Pseudomonas putida tpx (Probable thiol peroxidase)

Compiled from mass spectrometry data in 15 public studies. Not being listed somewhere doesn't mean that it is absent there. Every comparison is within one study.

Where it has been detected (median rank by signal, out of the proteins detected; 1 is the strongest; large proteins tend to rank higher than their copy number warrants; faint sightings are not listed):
cultured cells: rank 300 of 2000 (15 studies, middle half 240 to 440)

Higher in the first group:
30 mM NaF vs no NaF in PP_3125 deletion, in Pseudomonas putida KT2440 cells in early exponential growth: 2x (n=3)
0.2 mM NaF vs no NaF in crcB deletion, in Pseudomonas putida KT2440 cells in early exponential growth: 1.9x (n=3)

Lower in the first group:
acetate vs glucose as carbon source, in Pseudomonas putida KT2440 wild-type strain cultures: 2.1x (n=3)
CRISPRi PP_0812+PP_0813+PP_4189 vs control strain, in Pseudomonas putida KT2440 CRISPRi strains engineered for isoprenol production: 1.6x (n=3)
acetate-evolved clone vs parental strain, both grown in 100 mM acetate, in genome-reduced Pseudomonas putida KT2440 SEM1.4 cells grown on acetate minimal medium: 4.9x (n=4)
gacA E197K and fabB L77P double mutant vs parental strain, both grown in 100 mM acetate, in genome-reduced Pseudomonas putida KT2440 SEM1.4 cells grown on acetate minimal medium: 2.4x (n=4)